Title: Selenocysteine lyase (Scly) in Mus musculus

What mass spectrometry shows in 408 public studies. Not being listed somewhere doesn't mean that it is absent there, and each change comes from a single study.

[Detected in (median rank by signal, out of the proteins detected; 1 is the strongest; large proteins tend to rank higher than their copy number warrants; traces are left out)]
* N9 microglia	rank 700 of 6300 (1 study)
* kidney tubules	rank 800 of 6100 (2 studies, 750 to 850)
* B16-F10 cells	rank 890 of 7400 (1 study)
* pancreatic islets	rank 810 of 5700 (6 studies, 700 to 1000)
* liver endothelial cells	rank 710 of 4100 (1 study)
* liver sinusoidal endothelial cells	rank 930 of 6500 (1 study)
* MIN6 cells	rank 880 of 5600 (2 studies, 480 to 1300)
* pancreatic beta cells	rank 650 of 2700 (2 studies, 520 to 780)
* cancer-associated fibroblasts	rank 940 of 5500 (1 study)
* immortalized macrophages	rank 740 of 3400 (2 studies, 480 to 1000)
* marginal zone B cells	rank 920 of 4900 (1 study)
* splenic marginal zone B cells	rank 920 of 4900 (1 study)
* BV-2 cells	rank 1100 of 6000 (5 studies, 700 to 1800)
* liver	rank 1000 of 4800 (91 studies, middle half 870 to 1300)
* AML cells	rank 1200 of 5600 (1 study)
* primary hepatocytes	rank 1100 of 4900 (2 studies, 1000 to 1200)
* blood myeloid cells	rank 1200 of 6000 (1 study)
* B16 cells	rank 1200 of 5600 (1 study)
* renal proximal tubule cells	rank 770 of 2000 (1 study)
* lung tumor	rank 1200 of 5000 (2 studies, 610 to 1800)
* Hoxb8 progenitor cells	rank 1200 of 4800 (1 study)
* kidney	rank 1300 of 5100 (25 studies, middle half 990 to 1500)
* Hepa 1-6 cells	rank 1700 of 7800 (1 study)
* peritoneal mast cells	rank 1300 of 4700 (1 study)
* cortical thymic epithelial cells	rank 1100 of 2900 (1 study)
* spleen	rank 1700 of 6600 (11 studies, middle half 1500 to 1900)
* large intestine	rank 1800 of 7300 (1 study)
* Hoxb8-derived macrophages	rank 1500 of 5100 (2 studies, 1400 to 1600)
* B cells	rank 1800 of 6800 (2 studies, 1600 to 2100)
* Hoxb8-FL cells	rank 1100 of 2600 (1 study)
* immortalized bone marrow-derived macrophages	rank 1500 of 4400 (5 studies, 1300 to 1600)
* natural killer cells	rank 1500 of 4600 (2 studies, 1400 to 1700)
* hematopoietic progenitor cells	rank 1900 of 6600 (1 study)
* MH22a cells	rank 1800 of 6300 (1 study)
* pancreatic epithelial cells	rank 1700 of 5400 (1 study)
* naive CD4+ T cells	rank 1600 of 4500 (1 study)
* lung	rank 1900 of 6300 (13 studies, middle half 1500 to 2500)
* Ba/F3 cells	rank 1700 of 4900 (3 studies, 1200 to 1700)
* peritoneal exudate cells	rank 1700 of 4700 (1 study)
* bone marrow-derived macrophages	rank 1900 of 6100 (9 studies, middle half 1500 to 2100)
* spleen B cells	rank 1900 of 5900 (2 studies)
* iKras PDAC cells	rank 1800 of 5100 (1 study)
* Th2 cells	rank 2100 of 7200 (2 studies, 2000 to 2300)
* CD4+ T cells	rank 2100 of 7100 (7 studies, 1300 to 3900)
* preosteoclasts	rank 1900 of 5600 (1 study)
* MutuDC cells	rank 2000 of 6400 (1 study)
* subcutaneous adipose tissue	rank 2000 of 6200 (2 studies, 1600 to 2400)
* pancreas	rank 2100 of 7000 (3 studies, 1700 to 2400)
* reticulocytes	rank 1100 of 1900 (1 study)
* kidney cortex	rank 1100 of 1800 (1 study)
* splenic red pulp macrophages	rank 2100 of 6400 (1 study)
* spinal cord macrophages	rank 2400 of 8400 (1 study)
* gonadal white adipocytes	rank 2300 of 7600 (1 study)
* macrophages	rank 2000 of 5500 (2 studies, 1700 to 2300)
* gonadal adipose tissue	rank 2200 of 6400 (1 study)
* sublingual gland	rank 1800 of 3900 (1 study)
* reprogrammed hepatocytes	rank 1800 of 3800 (1 study)
* brown adipose tissue	rank 2200 of 6000 (4 studies, 1800 to 4000)
* visceral adipose tissue	rank 2300 of 6300 (2 studies, 2000 to 2500)
* bone marrow-derived macrophages (Mus musculus with Mycobacterium avium)	rank 1300 of 2100 (1 study)
* intestine	rank 2600 of 7600 (3 studies, 1500 to 3700)
* activated B cells	rank 2600 of 7800 (2 studies, 2500 to 2700)
* right ventricle	rank 2100 of 5100 (1 study)
* mast cells	rank 2400 of 6600 (1 study)
* leukemia stem cells	rank 2300 of 6100 (2 studies, 1600 to 3000)
* NSC-34 cells	rank 2400 of 6300 (1 study)
* spleen T cells	rank 1800 of 3300 (1 study)
* γδT17 cells	rank 2400 of 6100 (1 study)
* AML12 cells	rank 2000 of 4100 (3 studies, 1300 to 2400)
* bone marrow	rank 2700 of 7600 (2 studies, 1600 to 3700)
* hepatocytes	rank 2200 of 5300 (4 studies, 1300 to 2800)
* peritoneal macrophages	rank 2600 of 6800 (1 study)
* T cells	rank 2400 of 6100 (3 studies, 1800 to 2900)
* LM3 cells	rank 2400 of 5800 (1 study)
* heart left ventricle	rank 1800 of 3200 (2 studies, 1000 to 2500)
* retina	rank 2100 of 4500 (8 studies, middle half 2000 to 2400)
* glomerulus	rank 2500 of 6100 (3 studies, 1500 to 3100)
* skeletal muscle	rank 2500 of 6100 (2 studies, 1600 to 3400)
* fetal liver HSPCs	rank 1800 of 3300 (1 study)
* small intestine	rank 2500 of 6000 (2 studies, 2400 to 2600)
* stomach	rank 2800 of 7700 (3 studies, 2200 to 4400)
* bEnd.3 cells	rank 2400 of 5600 (1 study)
* muscle	rank 1900 of 3500 (1 study)
* abscess interface (Mus musculus with Staphylococcus aureus)	rank 1500 of 2200 (1 study)
* astrocytes	rank 2600 of 6200 (1 study)
* lineage-negative bone marrow cells	rank 2100 of 4000 (1 study)
* pericytes	rank 2300 of 5000 (1 study)
* thymus	rank 2900 of 7800 (3 studies, 2200 to 4300)
* bone marrow pro/pre-B cells	rank 2100 of 4200 (1 study)
* cytotoxic T cells	rank 2700 of 6600 (5 studies, 1100 to 3300)
* CD8+ T cells	rank 2700 of 6700 (12 studies, middle half 2200 to 3700)
* lung fibroblasts	rank 2800 of 7100 (1 study)
* podocytes	rank 2900 of 7400 (1 study)
* left atrium	rank 2500 of 5500 (1 study)
* diaphragm	rank 2600 of 6100 (1 study)
* epididymal white adipose tissue	rank 2700 of 6200 (3 studies, 1800 to 2900)
* small cell lung cancer cells	rank 2600 of 5700 (1 study)
* pluripotent stem cells	rank 2900 of 7000 (1 study)
* Hoxb8-derived neutrophils	rank 2200 of 3900 (1 study)
* Paneth cells	rank 2300 of 4600 (1 study)
* Paneth cells (Mus musculus with Salmonella enterica)	rank 2400 of 4600 (1 study)
* lung adenocarcinoma cells	rank 2600 of 5500 (1 study)
* glomerular endothelial cells	rank 2200 of 4000 (1 study)
* cultured microglia	rank 2900 of 7000 (1 study)
* blood progenitor cells	rank 3200 of 8300 (1 study)
* right atrium	rank 2600 of 5500 (1 study)
* intestinal epithelial cells	rank 3000 of 7300 (1 study)
* ileum	rank 2800 of 6100 (1 study)
* microglia	rank 2800 of 6300 (7 studies, 2100 to 3400)
* subcutaneous white adipose tissue	rank 2800 of 6100 (3 studies, 2100 to 3500)
* cortical astrocytes	rank 2900 of 6500 (1 study)
* alveolar macrophages	rank 2300 of 4000 (1 study)
* retinal progenitor cells	rank 2500 of 4700 (1 study)
* RAW264.7 cells	rank 2600 of 5300 (3 studies, 1800 to 3600)
* naive CD8+ T cells	rank 2500 of 4700 (2 studies, 2300 to 2700)
* intestinal crypts	rank 2300 of 4100 (1 study)
* submandibular gland	rank 2300 of 3900 (1 study)
* cortex	rank 3000 of 6700 (1 study)
* blood basophils	rank 2300 of 3700 (1 study)
* bone marrow-derived dendritic cells	rank 2100 of 3200 (1 study)
* E0771 cells	rank 2900 of 6000 (1 study)
* brain endothelial cells	rank 3000 of 6400 (2 studies, 2800 to 3300)
* heart	rank 2700 of 4900 (11 studies, middle half 2400 to 3100)
* forebrain	rank 3300 of 7600 (1 study)
* colon epithelial cells	rank 3300 of 7300 (2 studies, 3200 to 3300)
* mammary xenograft tumor (Homo sapiens with Mus musculus)	rank 3400 of 8100 (1 study)
* ML-1 cells	rank 3200 of 7000 (1 study)
* embryo	rank 3000 of 5700 (1 study)
* left ventricle	rank 2800 of 5100 (2 studies, 2200 to 3500)
* alveolar type 2 cells	rank 2400 of 3700 (1 study)
* mIMCD-3 cells	rank 2800 of 5100 (2 studies, 2000 to 3700)
* neuroblastoma tumor	rank 3600 of 8200 (2 studies, 2600 to 4700)
* ovary	rank 3100 of 5900 (1 study)
* distal colon	rank 3100 of 6000 (1 study)
* colon	rank 3700 of 8200 (4 studies, 1600 to 4700)
* cerebellum	rank 3400 of 6900 (3 studies, 3000 to 4200)
* neural retina	rank 3300 of 6200 (2 studies, 2000 to 4500)
* lung neutrophils	rank 2700 of 4200 (1 study)
* proximal colon	rank 3200 of 5900 (1 study)
* pancreatic cancer cells	rank 3500 of 7100 (1 study)
* IMG microglial cells	rank 3700 of 7700 (2 studies, 2900 to 4500)
* gastruloids	rank 3000 of 5000 (1 study)
* dorsal root ganglion	rank 3800 of 7900 (3 studies, 3000 to 4800)
* sciatic nerve	rank 3500 of 6700 (4 studies, 2800 to 4700)
* activated CD4+ T cells	rank 2800 of 4400 (1 study)
* thalamus	rank 4000 of 8800 (1 study)
* thoracic aorta	rank 3800 of 7900 (1 study)
* bone marrow neutrophils	rank 2700 of 4000 (3 studies, 2100 to 2900)
* BMA3.1A7 cells	rank 3200 of 5500 (1 study)
* T-cell blasts	rank 2800 of 4100 (1 study)
* aorta	rank 3000 of 4600 (2 studies, 2900 to 3000)
* embryonic stem cells	rank 3200 of 5300 (13 studies, middle half 3000 to 3400)
* bone marrow inflammatory monocytes	rank 3600 of 6700 (1 study)
* Th17 cells	rank 3400 of 6000 (1 study)
* brain	rank 3600 of 6600 (19 studies, middle half 2600 to 4100)
* prefrontal cortex	rank 3400 of 5700 (2 studies, 2700 to 4000)
* adipose tissue	rank 3600 of 6500 (1 study)
* embryo head	rank 3900 of 7400 (1 study)
* C2C12 cells	rank 3500 of 6100 (2 studies, 3300 to 3700)
* head	rank 3400 of 5800 (1 study)
* glomeruli	rank 4500 of 9700 (1 study)
* quadriceps muscle	rank 3100 of 4700 (2 studies, 2800 to 3400)
* round spermatids	rank 3900 of 7000 (1 study)
* forearm bone	rank 3700 of 6400 (1 study)
* colon (Mus musculus with Citrobacter rodentium)	rank 3200 of 4700 (1 study)
* J774A.1 cells	rank 3600 of 5900 (1 study)
* activated splenocytes	rank 3300 of 5000 (1 study)
* kidney glomerulus	rank 4400 of 8800 (1 study)
* pelvis	rank 3800 of 6100 (1 study)
* lymph node T cells	rank 4200 of 7000 (1 study)
* cerebral cortex	rank 4100 of 6800 (3 studies, 2400 to 5800)
* femur	rank 4000 of 6200 (1 study)
* spermatogonia	rank 4500 of 7300 (1 study)
* striatum	rank 4800 of 8300 (2 studies, 4300 to 5300)
* embryonic fibroblasts	rank 4500 of 7300 (8 studies, middle half 3100 to 5300)
* hepatoma cells	rank 4900 of 8600 (1 study)
* posterior presomitic mesoderm	rank 4600 of 7400 (1 study)
* anterior presomitic mesoderm	rank 4800 of 7500 (1 study)
* somites	rank 4800 of 7500 (1 study)
* fibroblasts	rank 5000 of 7900 (1 study)
* hippocampus	rank 4800 of 7300 (5 studies, 2800 to 5100)
* testis	rank 5300 of 8400 (1 study)
* primary neurons	rank 5600 of 9200 (1 study)

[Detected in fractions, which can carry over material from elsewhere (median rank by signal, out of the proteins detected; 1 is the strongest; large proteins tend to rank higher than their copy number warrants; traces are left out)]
* MIN6 cells, culture medium	rank 56 of 1100 (1 study)
* liver, post-nuclear supernatant	rank 230 of 3800 (1 study)
* MH-S cells, extracellular vesicles	rank 680 of 4300 (1 study)
* liver, cytoplasm	rank 890 of 6600 (1 study)
* cancer-associated fibroblasts, culture medium	rank 720 of 3400 (1 study)
* bone marrow, cytoplasm	rank 1500 of 7300 (1 study)
* liver, nuclear extract	rank 1500 of 6500 (1 study)
* brain microvessels, microvascular fragments	rank 2000 of 9100 (1 study)
* gonadal white adipocytes, culture medium	rank 1800 of 6900 (1 study)
* kidney, nuclear extract	rank 1900 of 7200 (1 study)
* cerebral cortex, cytosol	rank 2200 of 8200 (1 study)
* embryonic stem cells, chromatin	rank 2200 of 7900 (1 study)
* hippocampus, cytosol	rank 2300 of 7800 (1 study)
* bone marrow, membranes	rank 2600 of 8900 (1 study)

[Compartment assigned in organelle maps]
* cytoplasm	liver

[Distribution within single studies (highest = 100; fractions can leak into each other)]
* liver 100, kidney 77, brain 22
* spleen 100, kidney 89, thymus 49, lung 28
* BV-2 cells 100, microglia 23, cultured microglia 13
* liver 100, kidney 75, brain 26
* kidney 100, liver 90, skeletal muscle 42, large intestine 39, down to small intestine 21
* sciatic nerve 100, dorsal root ganglion 71, dorsal spinal cord 58, paw skin 32
* fractions of neural stem cells: cytosol 100, whole 47

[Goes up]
* trametinib plus nintedanib (3 days) vs untreated — secreted proteins in concentrated culture supernatant of mouse 9091 pancreatic cancer cells — 3.1x (n=3)
* trametinib plus nintedanib (7 days) vs untreated — secreted proteins in concentrated culture supernatant of mouse 9091 pancreatic cancer cells — 2.1x (n=3)
* Myc knockout vs control — splenic follicular B cells from mice, sorted and activated in culture with anti-IgM and IL-4 for 24 h — 1.6x (n=3)
* mTOR inhibitor (5 days) vs normal E4.5 — single pre-implantation mouse embryos — 1.8x (n=4)
* L-carnitine vs none, both under mTOR inhibitor for 2 days — single pre-implantation mouse embryos — 1.8x (n=5)
* 4 weeks vs 1 week of age — brain of C57BL/6J mice — 1.7x (n=9)
* T-cadherin siRNA vs control siRNA — C2C12 mouse myotubes — 1.7x (n=4)
* Elp3 knockout vs control, both with 50 nM rapamycin — mouse EPP2 pancreatic cancer cells with doxycycline-induced Cas9 — 1.5x (n=5)
* 72 h vs 0 h — mouse embryonic stem cell-derived gastruloids — 1.7x (n=3)
* 96 h vs 0 h — mouse embryonic stem cell-derived gastruloids — 2.1x (n=3)
* 120 h vs 0 h — mouse embryonic stem cell-derived gastruloids — 1.7x (n=3)
* medium from Atg7 knockout adipocytes vs medium from wild type adipocytes, both on high-fat diet — medium conditioned for 24 h by gonadal white adipose tissue adipocytes from high-fat-diet-fed mice — 2.3x (n=4)
* 4 weeks vs 1 week of age — kidney of C57BL/6J mice — 2.1x (n=10)
* LPS plus insulin vs saline control — lung of adult male C57BL/6 mice — quantified only in LPS + insulin (n=3)
* APP NL-G-F knock-in vs wild type, 12 months old — CD11b-positive microglia isolated from cerebrum of mice — 1.7x (n=3)
* 24 h 2D culture of primary hepatocytes vs whole liver — primary hepatocytes isolated from liver of adult male C57BL/6NTac mice and 2D-cultured vs liver of adult male C57BL/6NTac mice — 2.6x (n=8)
* Pkp2 conditional knockout vs control — right ventricle of mice — 1.5x (n=5)

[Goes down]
* LPS + IL-4 stimulation vs naive — primary B cells from mouse lymph nodes, activated in culture — 2.3x (n=3)
* activated vs naive — primary B cells from mouse lymph nodes — 2.7x (n=3)
* LPS and IL-4 (24 h) vs naive — CD19+ B cells sorted from lymph nodes of adult C57BL/6 mice — 2x (n=3)
* anti-CD40 (40 h) vs naive — B cells purified from lymph nodes of adult C57BL/6 mice — 2.6x (n=3)
* anti-CD40 + IL-4 (40 h) vs naive — B cells purified from lymph nodes of adult C57BL/6 mice — 3.1x (n=3)
* anti-IgM (40 h) vs naive — B cells purified from lymph nodes of adult C57BL/6 mice — 4.2x (n=3)
* anti-IgM + anti-CD40 (40 h) vs naive — B cells purified from lymph nodes of adult C57BL/6 mice — 4.2x (n=3); this study has 2 more such comparisons
* CD3/CD28 stimulation for 48 h vs not stimulated, Foxk1 knockout — CD8+ T cells from wild-type mice — 1.9x (n=4)
* Lonp1 siRNA knockdown (48 h) vs non-targeting siRNA — immortalized mouse embryonic fibroblasts — quantified only in control (n=3)
* epiblast-like stem cells (72 h) vs 2iL ground state — mouse E14Tg2a embryonic stem cells — quantified only in 2iL ground state (n=3)
* 2iL to serum/LIF for 1 day vs 2iL — mouse E14Tg2a embryonic stem cells — quantified only in 2iL ground state (n=3)
* day 4 neutrophils vs day 0 progenitors, control cells — neutrophils differentiated from mouse Hoxb8 cells for 4 days vs mouse Hoxb8 cell-derived progenitors, before differentiation — 2.1x (n=3)
* high-fat diet-induced obesity vs chow-fed control — inguinal white adipose tissue of adult male C57BL/6J mice — 3.6x (n=5)
* wild-type Citrobacter rodentium infection vs uninfected — intestinal epithelial cells isolated from the colon of mice — 1.5x (n=2)
* high-fat diet steatosis vs control diet — extracellular vesicles secreted from mouse liver — 2.8x (n=10)
* hepatocyte Tsc1 knockout with RagA GTP vs wild type — livers of adult female mice after 24 h fasting — 1.6x (n=4)
* hepatocyte-specific Atg7 knockout vs control — cytoplasmic fraction of livers from 3-month-old C57BL/6 mice — 2.2x
* hepatocyte Atg7 knockout with p62 S351A vs control — cytoplasmic fraction of livers from 3-month-old C57BL/6 mice — 2x
* osmotic stress (sucrose 450 mosm/L, 24 h) vs control medium, both mock transfected — mouse embryonic fibroblast (MEF) cells — 4.2x (n=5)
* Ndufs4 knockout vs non-targeting control — allograft tumors of mouse melanoma cells grown in C57BL/6 mice — 1.5x (n=4)
* beta-cell Vps41 knockout vs floxed control — pancreatic islets of female mice — 1.7x (n=3)

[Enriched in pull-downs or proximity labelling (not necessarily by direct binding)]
* HRP-coated E. coli phagosome labeling vs unlabeled E. coli control — phagosome lumen proximity-labeling pull-downs from immortalized mouse bone marrow-derived macrophages — quantified only in HRP E. coli (n=3)

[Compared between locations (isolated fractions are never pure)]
* kidney vs brain — Mus musculus — 3.5x higher (n=2)
* kidney vs brain — Mus musculus — 2.9x higher (n=2)
* kidney vs liver, ZT10 — Mus musculus nuclear extract — 2x lower (n=3)
* liver vs brain — Mus musculus — 4.6x higher (n=2)
* liver vs brain — Mus musculus — 3.8x higher (n=2)
* lung vs kidney — Mus musculus — 3.6x lower (n=3)
* lung vs liver, ZT10 — Mus musculus nuclear extract — 6.6x lower (n=3)
* mesangial cells vs endothelial cells — Mus musculus — 2.7x lower (n=5)
* sorted mast cells vs total peritoneal exudate cells — Mus musculus — 1.8x higher (n=6)
* podocytes vs endothelial cells — Mus musculus — 3.3x lower (n=5)
* exosomes vs parental cell lysate — Mus musculus T-cell blasts — 9.3x higher (n=3)
* thymus vs spleen — Mus musculus — 2.3x lower (n=3)